**TG 18:2_40:5**

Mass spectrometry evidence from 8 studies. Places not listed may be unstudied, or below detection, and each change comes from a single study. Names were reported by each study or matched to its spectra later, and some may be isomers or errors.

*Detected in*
- blood plasma (Homo sapiens): 2 studies
- liver (Mus musculus): 2 studies
- blood serum (Homo sapiens): 1 study
- A549 cells (Homo sapiens): 1 study
- liver tumor (Mus musculus): 1 study

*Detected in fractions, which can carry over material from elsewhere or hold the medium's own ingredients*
- SH-SY5Y cells, endolysosomes (Homo sapiens): 1 study

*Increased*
- doxycycline vs no doxycycline, luciferase construct [human A549 lung cancer cells with doxycycline-inducible NRF2 shRNA and rescue construct]: 1.7× (n=4)
- TLR2 ligand (48 h) vs no ligand, both preloaded with acetylated LDL [bone marrow-derived macrophages from male C57BL/6J mice]: 1.6× (n=4)
- TLR3 ligand (48 h) vs no ligand, both preloaded with acetylated LDL [bone marrow-derived macrophages from male C57BL/6J mice]: 4.4× (n=4)
- TLR4 ligand (48 h) vs no ligand, both preloaded with acetylated LDL [bone marrow-derived macrophages from male C57BL/6J mice]: 4.2× (n=4)
- TLR7 ligand (48 h) vs no ligand, both preloaded with acetylated LDL [bone marrow-derived macrophages from male C57BL/6J mice]: 4.5× (n=4)
- high fat diet vs control diet, both PBS injected [liver of adult male C57BL/6N mice]: 6.2× (n=4)

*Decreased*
- NRF2 Neh4,5 mutant vs luciferase construct, both with doxycycline [human A549 lung cancer cells with doxycycline-inducible NRF2 shRNA and rescue construct]: 1.7× (n=4)